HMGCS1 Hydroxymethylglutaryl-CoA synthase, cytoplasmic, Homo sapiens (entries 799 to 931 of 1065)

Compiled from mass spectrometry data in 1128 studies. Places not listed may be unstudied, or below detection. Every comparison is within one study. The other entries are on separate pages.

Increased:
- miR-143 mimic vs scrambled control miRNA — primary human retinal endothelial cells — 2.2x (n=4)
- 12 h after enzymatic dissociation vs undissociated monolayer — human induced pluripotent stem cell-derived retinal pigment epithelium monolayers — 1.8x (n=3)
- 48 h after enzymatic dissociation vs undissociated monolayer — human induced pluripotent stem cell-derived retinal pigment epithelium monolayers — 2.5x (n=3)
- palbociclib alone (enlarged) vs palbociclib plus Torin1 for 6 days — human RPE1 cells arrested in G1 with palbociclib — 3.3x (n=3)
- 10 µM TBBPS vs DMSO (4 days) — in vitro differentiated human SGBS adipocytes — 1.7x (n=4)
- rosiglitazone vs DMSO (8 days) — in vitro differentiated human SGBS adipocytes — 1.5x (n=3)
- 10 µM TBBPS vs DMSO (8 days) — in vitro differentiated human SGBS adipocytes — 1.9x (n=4)
- 10 µM TCBPS vs DMSO (8 days) — in vitro differentiated human SGBS adipocytes — 1.6x (n=4)
- differentiated vs undifferentiated, wild type — human SH-SY5Y neuroblastoma cells — 1.8x (n=3)
- 3% FBS vs 10% FBS, both with retinoic acid for 6 days — human SH-SY5Y neuroblastoma cells — 3.4x (n=3)
- 10-fold excess cysteine vs complete medium (24 h) — human SKBR3 cells — 1.6x (n=3)
- 3D culture vs 2D culture — human SK-HEP-1 hepatocellular carcinoma cells — 1.7x (n=4)
- 2 days after wounding vs 1 day after wounding — full-thickness skin biopsies from leg wounds of healthy older adults — 1.4x (n=14)
- 7 days after wounding vs 1 day after wounding — full-thickness skin biopsies from leg wounds of healthy older adults — 1.4x (n=14)
- CDS2 knockout vs control sgRNA — human SK-MEL-2 melanoma cells — 2.9x (n=4)
- VZV infection (48 h) vs uninfected — human SK-N-BE2 neuroblastoma cells — 1.8x (n=12)
- ERAP1 inhibitor compound 3 (10 µM, 6 days) vs DMSO control — human THP-1 leukemia cells — 1.7x (n=3)
- OPE mixture 1:20,000 vs vehicle — human THP-1 macrophages — 1.6x (n=3)
- H-RAS G12V expression vs hTERT/SV40-immortalized cells — human TIG-3 diploid fibroblasts — 1.8x (n=4)
- prostratin vs untreated — human U1 promonocytic cells latently infected with HIV-1 — 1.4x (n=3)
- 1 µM L41 (72 h) vs untreated — human U251 glioblastoma cells — 3.6x (n=3)
- 1 µM ALGERNON (72 h) vs untreated — human U251 glioblastoma cells — 4.1x (n=3)
- DYRK1A knockdown (doxycycline 72 h) vs same cells without doxycycline — human U251 glioblastoma cells carrying doxycycline-inducible shRNA — 3.1x (n=3)
- CPSF6 knockdown vs non-silencing control, both at 32 °C — human U-2 OS osteosarcoma cells — 2.2x (n=4)
- 32 °C vs 37 °C in non-silencing control cells — human U-2 OS osteosarcoma cells — 1.6x (n=4)
- 32 °C vs 37 °C in CPSF6 knockdown cells — human U-2 OS osteosarcoma cells — 2.7x (n=4)
- 1 nM R1881 for 14 h vs DMSO — human VCaP prostate cancer cells after 2 days in hormone-deprived medium — 2.1x (n=3)
- 1 nM R1881 for 28 h vs DMSO — human VCaP prostate cancer cells after 2 days in hormone-deprived medium — 4.4x (n=3)

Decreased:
- vemurafenib (24 h) vs untreated — human A375 melanoma cells — 2.1x (n=3)
- riboflavin-deficient vs 1 µM riboflavin medium, 144 h — human A375 melanoma cells — 2.9x (n=5)
- actinomycin D + nutlin-3a vs untreated — human A549 lung carcinoma cells (lysate) — 14x (n=3)
- RTCB knockout vs non-targeting control, both pre-treated with interferon alpha — human A549 lung adenocarcinoma cells pre-treated with interferon alpha — 2.7x (n=4)
- tubercidin vs DMSO, SARS-CoV infected — human A549-ACE2 cells — 1.7x (n=4)
- tubercidin vs DMSO, SARS-CoV-2 infected — human A549-ACE2 cells — 1.7x (n=4)
- TGS1 knockdown vs control shRNA — human acute myeloid leukaemia cells — 1.7x (n=3)
- LPS (24 h) vs untreated — differentiated polarized monolayers of human ARPE-19 cells — 1.4x (n=3)
- MitoQ vs untreated — human BE(2)-C MYCN-amplified neuroblastoma cells — 1.7x (n=3)
- 100 uM morphine (48 h) vs untreated — primary human brain microvascular endothelial cells cultured in vitro — 2.7x (n=3)
- 100 µM paraquat (24 h) vs untreated — primary human brain microvascular endothelial cells expanded in culture — 3.7x (n=3)
- alpha variant SARS-CoV-2 (7 days) vs not infected — human Calu-3 lung adenocarcinoma cells — 1.4x (n=3)
- TWS119 (7 µmol/L) vs DMSO — chronically stimulated human primary CD8+ T cells expanded in culture — 2.5x (n=3)
- doxycycline-induced EWSR1-ERG knockdown vs untreated — human CHLA-25 Ewing sarcoma cells with doxycycline-inducible EWSR1-ERG shRNA — 2.7x (n=3)
- inflamed Crohn's disease vs non-IBD control — colon mucosa from surgical resections of humans — 3.2x (n=8)
- cortical organoids (BrainPhys medium) vs undifferentiated iPSCs — 10-week cortical organoids differentiated from human induced pluripotent stem cells vs human induced pluripotent stem cells (UCLiOO017-A-1 line) — 2.2x (n=3)
- Plasmax vs DMEM culture medium — human CRL-1620 brain cancer cells — 2.1x (n=3)
- Torin vs DMSO — cultured human cells (FamC set) — 1.9x (n=4)
- Torin vs DMSO — cultured human cells (FamB set) — 1.7x (n=4)
- FBL knockdown vs scrambled control, 96 h — cultured human cells — 1.8x (n=3)
- cysteine vs untreated — human cultured cells — 1.8x (n=3)
- 14 days of differentiation (PBS) vs undifferentiated — human neural stem cells differentiated in culture for 14 days vs human neural stem cells in culture — 2.7x (n=3)
- 30 days of differentiation vs undifferentiated stem cells — human neocortex-derived neuroepithelial stem cell cultures — 5.3x (n=3)
- 60 days of differentiation vs undifferentiated stem cells — human neocortex-derived neuroepithelial stem cell cultures — 6.2x (n=3)
- 90 days of differentiation vs undifferentiated stem cells — human neocortex-derived neuroepithelial stem cell cultures — 5.8x (n=3)
- 120 days of differentiation vs undifferentiated stem cells — human neocortex-derived neuroepithelial stem cell cultures — 4.2x (n=2)
- embryoid bodies vs iPSCs — embryoid bodies differentiated from human hi12 iPSCs vs human hi12 induced pluripotent stem cells — 2x (n=3)
- embryoid body differentiation vs undifferentiated stem cells — embryoid bodies differentiated from human H9 embryonic stem cells vs human H9 embryonic stem cells — 2.8x (n=3)
- embryoid body differentiation vs undifferentiated stem cells — embryoid bodies differentiated from human HS980 embryonic stem cells vs human HS980 embryonic stem cells — 3.6x (n=3)
- polychromatophilic stage vs late basophilic stage — FACS-sorted erythroid cells from in vitro differentiation of human CD34+ hematopoietic stem and progenitor cells — 2.2x (n=4)
- cerebral amyloid angiopathy vs non-demented controls (Braak 0-3) — frontal cortex tissue homogenates from human donors — 2.6x (n=5)
- differentiated glioma cells vs glioma stem-like cells — conditioned medium of patient-derived human glioblastoma cell lines MGG4, MGG6 and MGG8 — 12x (n=3)
- 5 µM FRB44 vs untreated — patient-derived GNS166 glioma stem cells cultured as adherent neural stem cell cultures — 1.6x (n=4)
- 5 µM FRB56 vs untreated — patient-derived GNS166 glioma stem cells cultured as adherent neural stem cell cultures — 1.5x (n=4)
- 50 nM compound 4 (8 h) vs DMSO — human GP2d colon cancer cells — 1.3x (n=3)
- YRDC knockdown vs control knockdown, both in high threonine medium — human GSC456 glioblastoma stem cells — 1.6x (n=4)
- 20 µM berberine vs DMSO control — human HCT116 colon cancer cells — 2.8x (n=3, technical repeats)
- MRPS27 knockout vs wild type — human HEK293 cells — 17x (n=4)
- MRPS31 knockout vs wild type — human HEK293 cells — 11x (n=4)
- HA-tagged Orf9b expression vs mock, in TOM70 knockdown cells — human HEK293 cells grown on galactose medium — 1.5x (n=4)
- doxycycline induction of GFP-TDP-43 wild type vs uninduced — human HEK-293 cells with a doxycycline-inducible GFP-TDP-43 wild type transgene — 1.8x (n=4)
- cycloheximide (100 µg/ml, 24 h) vs DMSO — human HEK293 cells — 1.4x (n=3)
- CC-885 (1 µM, 24 h) vs DMSO — human HEK293 cells — 1.3x (n=3)
- COX6B1 knockout vs wild type — human HEK293 cells — 1.6x (n=3)
- ATP5F1B knockout vs wild type — human HEK293 cells — 2x (n=3)
- SDHA knockout vs control — human HEK293 cells — 2.4x (n=3)
- hypoxia (1% O2, 1 week) vs normoxia (21% O2) — human HEK293 wild-type cells — 5.3x (n=3)
- doxycycline-induced AFG3L2 E408Q vs uninduced (DMSO) — human HEK cells with inducible His-tagged AFG3L2 — 1.7x (n=5)
- doxycycline-induced SPG7 E409Q vs uninduced (DMSO) — human HEK cells with inducible His-tagged SPG7 — 2.8x (n=5)
- chronic heat stress 39 °C for 1 day vs 37 °C, Hsp90α knockout — human HEK293T cells — 2.2x (n=3)
- chronic heat stress 39 °C for 4 days vs 37 °C, Hsp90α knockout — human HEK293T cells — 2.9x (n=3)
- chronic heat stress 39 °C for 1 day vs 37 °C, Hsp90β knockout — human HEK293T cells — 2.1x (n=3)
- chronic heat stress 39 °C for 4 days vs 37 °C, Hsp90β knockout — human HEK293T cells — 5.2x (n=3)
- DMAC1 knockout vs wild type — human HEK293T cells — 3.8x (n=3)
- NDUFA8 knockout vs wild type — human HEK293T cells — 1.8x (n=3)
- NDUFAF4 knockout vs wild type — human HEK293T cells — 1.8x (n=3)
- NDUFB3 knockout vs wild type — human HEK293T cells — 1.6x (n=3)
- TIMMDC1 knockout vs wild type — human HEK293T cells — 2.1x (n=3)
- PNPLA3-I148M vs wild-type PNPLA3 — human Hep3B hepatoma cells with endogenous PNPLA3 (HiBiT-tagged) — 1.5x (n=8)
- high-dose deoxynivalenol vs DMSO vehicle — differentiated human HepaRG hepatocyte-like cells — quantified only in DMSO control (n=4)
- HNF4A DNA-binding domain deletion vs wild type, at day 9 — hepatic progenitor cells (day 9 of differentiation) derived from human embryonic stem cells — 14x (n=4)
- HNF4A DNA-binding domain deletion vs wild type, at day 16 — immature hepatocytes (day 16 of differentiation) derived from human embryonic stem cells — 2.5x (n=4)
- MVA infection (4 h) vs mock-infected — human HFFF-TERT telomerase-immortalised foreskin fibroblasts — 1.5x (n=2)
- MVA infection (8 h) vs mock-infected — human HFFF-TERT telomerase-immortalised foreskin fibroblasts — 1.5x (n=2)
- MVA infection (12 h) vs mock-infected — human HFFF-TERT telomerase-immortalised foreskin fibroblasts — 1.5x (n=2)
- sodium butyrate (0.5 mM, 5 days) vs undifferentiated — human HL-60 clone 15 cells — 4.1x (n=4)
- sodium butyrate plus IL-5 (5 days) vs undifferentiated — human HL-60 clone 15 cells — 3.3x (n=4)
- narciclasine (24 h) vs DMSO — human HMC3 microglial cells — 1.6x (n=3)
- Torin2 (24 h) vs DMSO — human HMC3 microglial cells — 3.5x (n=3)
- miR-940 overexpression vs control pre-miR transfection — human HT-1080 fibrosarcoma cells — 2x (n=4)
- PHD2 and GSTP1 double knockout vs control — human HT29 colorectal cancer cells — 4.7x (n=3)
- 50 µM mitragynine (24 h) vs DMSO vehicle — human HT-29 colorectal adenocarcinoma cells — quantified only in vehicle control (n=5)
- MERS-CoV infection (24 h) vs mock — human Huh7 hepatoma cells — 1.4x (n=3)
- Zika virus infection vs mock, in empty-vector control cells — human Huh7.5 hepatoma cells transduced with lentivirus — 1.8x (n=4)
- hypoxia (24 h) vs normoxia, both vehicle control — human HUVEC-CS endothelial cells cultured in SILAC medium — 2.9x (n=3)
- day 7 vs day 0 of differentiation — human imBMEP-A immortalized bone marrow erythroid progenitor cells — 5.1x (n=8)
- replicative senescent vs proliferative — NP-40-insoluble fraction of human IMR90 lung fibroblasts — 1.9x (n=4)
- replicative senescent vs proliferative, both ATP-supplemented — NP-40-insoluble fraction of human IMR90 lung fibroblasts — 2x (n=4)
- replicative senescent vs proliferative — NP-40-soluble fraction of human IMR90 lung fibroblasts — 2x (n=4)
- replicative senescent vs proliferative, both ATP-supplemented — NP-40-soluble fraction of human IMR90 lung fibroblasts — 2.1x (n=4)
- replicative senescent vs proliferative — total lysate of human IMR90 lung fibroblasts — 2x (n=4)
- Inflachromene (5 days) vs untreated — proliferative early-passage human IMR90 lung fibroblasts — 1.6x (n=3)
- DMAG-17 (3 days) vs untreated — proliferative early-passage human IMR90 lung fibroblasts — 2.1x (n=3)
- hydrogen peroxide (2 h, lysed 24 h later) vs untreated — proliferative early-passage human IMR90 lung fibroblasts — 2.3x (n=3)
- induced hepatocytes vs iPSCs, both control — induced hepatocytes differentiated from human iPSCs in culture vs human induced pluripotent stem cells — 3.9x (n=5)
- Ngn2-induced neurons (18 days) vs hiPSCs — human hiPSC-derived Ngn2-induced neurons vs human hiPSCs — 5.2x (n=2)
- differentiation time point 10 vs time point 1 — human iPSC-derived NGN2-induced glutamatergic neurons — 11x (n=2)
- day 1 vs day 0 of neuronal differentiation — H9 human embryonic stem cells differentiating into induced neurons by NGN2 induction — 1.3x (n=2)
- day 2 vs day 0 of neuronal differentiation — H9 human embryonic stem cells differentiating into induced neurons by NGN2 induction — 2.2x (n=2)
- day 4 vs day 0 of neuronal differentiation — H9 human embryonic stem cells differentiating into induced neurons by NGN2 induction — 8.7x (n=2)
- day 6 vs day 0 of neuronal differentiation — H9 human embryonic stem cells differentiating into induced neurons by NGN2 induction — 7.6x (n=2); this study has 4 more such comparisons
- 9 days of differentiation vs undifferentiated iPSCs — human iPSC-derived NGN2-induced glial-free excitatory neurons (igNeurons) differentiated from iPSCs — 6x (n=3)
- day 40 neurons vs undifferentiated iPSCs — human iPSC-derived NGN2-induced glial-free excitatory neurons (igNeurons) differentiated from iPSCs — 6.6x (n=3)
- day 7 of neuronal induction vs undifferentiated iPSCs — human iPSC-derived cells carrying doxycycline-inducible NGN2, cultured feeder-free — 2.1x (n=3)
- day 14 of neuronal induction vs undifferentiated iPSCs — human iPSC-derived cells carrying doxycycline-inducible NGN2, cultured feeder-free — 2.5x (n=3)
- day 60 vs day 5 of maturation, cTnC D65A mutant — human iPSC-derived cardiomyocytes — 2.4x (n=3)
- iPSC-derived endothelial cells (day 21) vs undifferentiated iPSCs — human iPSC-derived endothelial cells vs human induced pluripotent stem cells — 2.6x (n=3)
- day 3 of neuronal differentiation vs undifferentiated iPSCs — human KOLF2.1J iPSCs differentiated into neurons in culture — 3x (n=5)
- day 7 of neuronal differentiation vs undifferentiated iPSCs — human KOLF2.1J iPSCs differentiated into neurons in culture — 3.1x (n=5)
- day 10 of neuronal differentiation vs undifferentiated iPSCs — human KOLF2.1J iPSCs differentiated into neurons in culture — 2.7x (n=5)
- day 14 of neuronal differentiation vs undifferentiated iPSCs — human KOLF2.1J iPSCs differentiated into neurons in culture — 2.9x (n=5); this study has 2 more such comparisons
- day 3 vs day 0 of doxycycline-induced NGN3 differentiation — human NGN3-inducible iPSC-derived neurons (NGN3m line) differentiated in culture — 3.5x (n=3)
- day 5 vs day 0 of doxycycline-induced NGN3 differentiation — human NGN3-inducible iPSC-derived neurons (NGN3m line) differentiated in culture — 2.8x (n=3)
- day 4 of differentiation vs day 0 iPSCs — human Ff-I01 iPSCs differentiated into hepatocyte-like cells in 2D culture — 2x (n=2)
- day 7 of differentiation vs day 0 iPSCs — human Ff-I01 iPSCs differentiated into hepatocyte-like cells in 2D culture — 4.1x (n=3)